# NAE 18:3

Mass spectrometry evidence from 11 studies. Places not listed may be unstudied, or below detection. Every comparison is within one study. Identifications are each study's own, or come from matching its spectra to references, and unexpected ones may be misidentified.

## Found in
blood plasma (Homo sapiens) — 2 studies
head (Drosophila melanogaster) — 1 study
bronchoalveolar lavage fluid (Macaca mulatta) — 1 study
blood plasma (Macaca mulatta) — 1 study
left lung (Macaca mulatta) — 1 study
right lung (Macaca mulatta) — 1 study
trachea (Macaca mulatta) — 1 study
brown adipose tissue (Mus musculus) — 1 study
ear skin (Mus musculus) — 1 study
adipose tissue (Mus musculus) — 1 study
small intestine contents (Mus musculus) — 1 study
blood plasma (Mus musculus) — 1 study
lung (Mus musculus) — 1 study
liver (Mus musculus) — 1 study
brain (Mus musculus) — 1 study
blood plasma (Ovis aries) — 1 study
adipose tissue (Ovis aries) — 1 study
pulmonary artery (Ovis aries) — 1 study

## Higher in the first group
blood plasma of adult humans; NAFLD vs healthy control: 1.8× (n=18)

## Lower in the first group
adipose tissue of 2-week-old newborn lambs; chronic hypoxia vs normoxia: 12× (n=5)
arterial plasma of fetal sheep; chronic hypoxia vs normoxia: 2.9× (n=4)
brown adipose tissue of 8-10 week old male C57BL/6J mice; Fads2 knockout vs wild type: 3.6× (n=3)
ear skin of 8-10 week old male C57BL/6J mice; Fads2 knockout vs wild type: 3.2× (n=3)
uterine artery of adult non-pregnant sheep; chronic hypoxia vs normoxia: 3.6× (n=5)